**TG 18:1_22:1_22:6**

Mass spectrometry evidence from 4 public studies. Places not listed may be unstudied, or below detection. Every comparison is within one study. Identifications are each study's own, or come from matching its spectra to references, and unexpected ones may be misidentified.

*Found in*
- liver (Mus musculus)	2 studies
- skeletal muscle (Danio rerio)	1 study
- adrenal gland (Mus musculus)	1 study
- brown adipose tissue (Mus musculus)	1 study
- kidney (Mus musculus)	1 study
- testis (Mus musculus)	1 study
- heart (Mus musculus)	1 study

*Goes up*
- liver of chow-fed mice | hepatocyte-specific Fitm2 knockout vs floxed control | 2.2-fold (n=5)

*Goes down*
- liver of 8-10 week old male C57BL/6J mice | Fads2 knockout vs wild type | 7-fold (n=3)